SLC2A5, Solute carrier family 2, facilitated glucose transporter member 5 in Bos taurus

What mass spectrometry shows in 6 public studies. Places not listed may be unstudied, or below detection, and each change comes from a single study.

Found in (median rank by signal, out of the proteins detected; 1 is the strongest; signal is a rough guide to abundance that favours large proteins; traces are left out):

sperm  rank 320 of 1700 (3 studies, 220 to 340)
blastocyst  rank 820 of 2300 (1 study)
kidney  rank 1500 of 5200 (1 study)

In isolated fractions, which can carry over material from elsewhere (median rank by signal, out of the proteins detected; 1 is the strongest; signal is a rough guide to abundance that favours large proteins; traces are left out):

seminal plasma, extracellular vesicles  rank 330 of 1800 (1 study)
rod outer segments, membranes  rank 880 of 2900 (1 study)